**EIF2S1 (Eukaryotic translation initiation factor 2 subunit 1), Sus scrofa [P20460]**

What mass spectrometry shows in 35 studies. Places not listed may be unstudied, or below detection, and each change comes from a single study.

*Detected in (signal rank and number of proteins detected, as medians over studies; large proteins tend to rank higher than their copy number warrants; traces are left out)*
- pancreas  #370 of 6500 (2 studies, 310 to 420)
- pancreatic ductal organoids  #490 of 8300 (1 study)
- IPEC-J2 cells  #250 of 2000 (1 study)
- IPEC-J2 cells (Sus scrofa with Salmonella enterica)  #270 of 2100 (1 study)
- monocyte-derived macrophages  #84 of 170 (1 study)
- muscle satellite cells  #360 of 2700 (1 study)
- monocyte-derived macrophages (Sus scrofa with Suid alphaherpesvirus 1)  #100 of 200 (1 study)
- endometrium  #500 of 5100 (1 study)
- monocyte-derived macrophages (Sus scrofa with African swine fever virus)  #130 of 270 (1 study)
- peripheral blood mononuclear cells  #460 of 2800 (1 study)
- pituitary gland  #710 of 6400 (1 study)
- granulosa cells  #540 of 3700 (2 studies, 510 to 580)
- anterior pituitary cells  #790 of 6400 (1 study)
- longissimus dorsi muscle  #720 of 5100 (1 study)
- WSL cells  #610 of 3300 (2 studies, 580 to 640)
- right atrium  #770 of 5200 (1 study)
- left atrium  #810 of 5200 (1 study)
- lung  #770 of 4600 (1 study)
- left ventricle  #810 of 5000 (1 study)
- airway leukocytes  #570 of 2400 (1 study)
- right ventricle  #880 of 5000 (1 study)
- cecum  #820 of 3500 (1 study)
- lung lower lobe  #790 of 3200 (1 study)
- proximal colon  #830 of 3500 (1 study)
- lung  #920 of 4200 (2 studies, 660 to 1200)
- lung upper lobe  #770 of 2900 (1 study)
- distal colon  #820 of 3200 (1 study)
- ileum  #830 of 3300 (1 study)
- cerebral cortex  #1000 of 4600 (1 study)
- liver  #920 of 3700 (2 studies, 540 to 1300)
- caudate nucleus  #1200 of 5100 (1 study)
- kidney  #960 of 3300 (1 study)
- skeletal muscle  #770 of 2100 (3 studies, 730 to 980)
- duodenum  #1000 of 3500 (1 study)
- heart  #730 of 1700 (1 study)
- jejunum  #1100 of 3500 (1 study)
- biceps femoris muscle  #590 of 910 (1 study)
- triceps brachii muscle  #610 of 950 (1 study)
- stomach pylorus  #1100 of 3000 (1 study)
- adenohypophysis  #1100 of 2600 (1 study)
- small intestine submucosa  #800 of 1300 (1 study)
- artery  #1100 of 2100 (1 study)
- breast  #1100 of 2200 (1 study)
- stomach fundus  #1100 of 2400 (1 study)
- skeletal muscle (thigh)  #980 of 1700 (1 study)
- skeletal muscle (upper arm)  #990 of 1600 (1 study)
- fermented sausage (Sus scrofa with Lactococcus lactis)  #1100 of 1900 (1 study)
- heart left ventricle  #1500 of 3500 (1 study)

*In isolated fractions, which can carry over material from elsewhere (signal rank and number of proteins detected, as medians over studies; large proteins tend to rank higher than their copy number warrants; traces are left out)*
- liver, microsomes  #450 of 1800 (1 study)

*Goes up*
- longissimus dorsi muscle of small-body Lijiang pigs; 6 months vs 0 months old, small-body Lijiang pigs: 1.5× (n=3)

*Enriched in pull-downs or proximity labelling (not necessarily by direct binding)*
- anti-GFP pull-downs from wild boar lung-derived WSL cells; GFP-BANF1 pull-down vs GFP alone, mock-infected: 2.4× (n=3)